# Escherichia coli moaD, Molybdopterin synthase sulfur carrier subunit [P30748]

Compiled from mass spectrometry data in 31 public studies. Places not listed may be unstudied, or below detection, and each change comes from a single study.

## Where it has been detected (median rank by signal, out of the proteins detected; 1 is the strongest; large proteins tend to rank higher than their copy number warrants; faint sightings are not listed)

  cultured cells (Escherichia coli with Eggerthella lenta) — no. 840 of 1300 (1 study)
  cultured cells — no. 1100 of 1900 (22 studies, middle half 790 to 1300)
  cultured cells (Escherichia coli with Escherichia virus T7) — no. 1300 of 2700 (1 study)
  biofilm — no. 1500 of 2400 (1 study)
  cultured cells (Escherichia coli with Escherichia phage hildybeyeler) — no. 1600 of 2400 (1 study)

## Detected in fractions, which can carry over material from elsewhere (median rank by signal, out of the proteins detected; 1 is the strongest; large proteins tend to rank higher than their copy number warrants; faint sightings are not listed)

  cultured cells, insoluble fraction — no. 240 of 2200 (1 study)
  cultured cells, soluble fraction — no. 290 of 2100 (1 study)

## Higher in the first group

  Escherichia coli K-12 cells; valine added vs no addition, editing-deficient IleRS: 1.6-fold (n=4)
  Escherichia coli K-12 cells; norvaline added vs no addition, editing-deficient IleRS: 1.6-fold (n=4)
  Escherichia coli K12 cells recovered from titanium discs after 24 h; nanopillar surface NW-850-5 vs smooth titanium control surface: 1.9-fold (n=3)
  Escherichia coli K-12 MG1655 cells grown in MOPS glucose minimal medium; fur deletion vs wild type, aerobic growth: 3.8-fold (n=3)
  Escherichia coli K-12 MG1655 cells grown in MOPS glucose minimal medium; fur ryhB double deletion vs wild type, aerobic growth: 3-fold (n=3)
  Escherichia coli BW25113 cells grown anaerobically in LB with nitrate; tusA deletion vs wild type: 1.8-fold (n=3)
  Escherichia coli ATCC 25922 cells grown in LB to early stationary phase; corramycin (0.125x MIC) vs DMSO: 1.7-fold (n=4)
  engineered formatotrophic Escherichia coli K4 strains carrying the mevalonate pathway plasmid; evolved K4Me2 vs K4e parental strain, during mevalonate production: 2.4-fold (n=4)
  Escherichia coli BW25113 cells grown in M9 minimal medium; argR deletion vs wild type, both in glucose plus L-arginine: 1.7-fold (n=3)
  soluble fraction of E. coli delta metC cells grown in minimal medium to stationary phase; Resc4 expression vs natural metC expression: 2.4-fold (n=3)

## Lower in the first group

  uropathogenic Escherichia coli CFT073 cells grown in MOPS glucose minimal medium; fur deletion vs wild type, anaerobic growth: 9.3-fold (n=3)
  Escherichia coli K-12 MG1655 cells grown in MOPS glucose minimal medium; aerobic vs anaerobic growth, wild type: 1.5-fold (n=3)
  Escherichia coli K-12 MG1655 cells grown in Gutnick minimal medium and nitrogen-starved for 24 h; hfq deletion vs wild type: 1.5-fold (n=3)
  Escherichia coli ATCC 25922 grown to early stationary phase in Mueller-Hinton broth; nitroxoline-resistant mutant M7 vs wild type: 1.5-fold (n=4)
  Escherichia coli BW25113 cells grown anaerobically in LB with nitrate; mnmA deletion vs wild type: 2.1-fold (n=3)
  Escherichia coli BW25113 cells grown anaerobically in LB with nitrate; 2,2'-dipyridyl (iron chelation) vs no chelator, in tusA deletion: 1.7-fold (n=3)
  Escherichia coli BW25113 cells grown in M9 minimal medium; glucose plus casamino acids vs glucose only, argR deletion: 2.1-fold (n=3)
  Escherichia coli cells grown in M9 minimal medium; glucose plus casamino acids vs glucose only, strain LY177: 1.7-fold (n=3)